Glycine cleavage system transcriptional repressor (PA14_51280) in Pseudomonas aeruginosa

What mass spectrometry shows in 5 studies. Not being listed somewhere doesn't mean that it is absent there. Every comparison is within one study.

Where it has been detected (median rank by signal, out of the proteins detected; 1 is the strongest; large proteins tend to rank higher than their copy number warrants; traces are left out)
pellicle biofilm [rank 850 of 1800 (1 study)]
cultured cells [rank 1700 of 2800 (3 studies, 1100 to 2000)]

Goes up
10 µM calprotectin vs untreated, in Pseudomonas aeruginosa PA14 cells grown in metal-replete chemically defined medium: 2.2× (n=5)
nutrient-replete growth vs 48 h nitrogen starvation, in Pseudomonas aeruginosa UCBPP-PA14 cells in MOPS minimal medium: 1.8× (n=4)